# APZ42_016751 (Acyl-coenzyme A oxidase), Daphnia magna

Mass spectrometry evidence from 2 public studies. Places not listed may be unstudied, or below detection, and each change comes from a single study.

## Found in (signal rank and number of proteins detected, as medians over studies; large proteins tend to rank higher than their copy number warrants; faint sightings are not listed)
  gut: no. 920 of 5000 (1 study)
  whole organism: no. 1300 of 2300 (1 study)
  whole body: no. 2000 of 4400 (1 study)